## 5573744 – Superoxide dismutase, Aedes aegypti [Q1HRN3]

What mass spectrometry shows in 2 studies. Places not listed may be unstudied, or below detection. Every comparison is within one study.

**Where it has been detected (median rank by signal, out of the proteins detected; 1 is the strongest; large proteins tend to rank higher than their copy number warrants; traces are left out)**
embryo (Aedes aegypti with Wolbachia pipientis)  #120 of 1000 (1 study)
Aag-2 cells  #330 of 1400 (1 study)
testis (Aedes aegypti with Wolbachia pipientis)  #460 of 2400 (1 study)
Aag-2 cells (Aedes aegypti with Chikungunya virus)  #410 of 1300 (1 study)

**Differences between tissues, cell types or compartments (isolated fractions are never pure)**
early embryo vs testis — Aedes aegypti — 2.2× higher (n=3)